**Pseudomonas putida PP_3703 (AbiJ-NTD3 domain-containing protein)**

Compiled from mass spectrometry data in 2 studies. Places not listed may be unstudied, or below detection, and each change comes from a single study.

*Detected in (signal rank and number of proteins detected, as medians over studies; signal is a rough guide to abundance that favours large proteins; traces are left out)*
* cultured cells [rank 1400 of 2600 (1 study)]

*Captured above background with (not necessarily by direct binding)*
* Pseudomonas putida KT2440 cells labeled in situ and enriched on streptavidin; PQQ2 probe vs native PQQ: quantified only in PQQ2 probe (n=4)
* Pseudomonas putida KT2440 cells labeled in situ and enriched on streptavidin; PQQ4 probe vs native PQQ: quantified only in PQQ4 probe (n=4)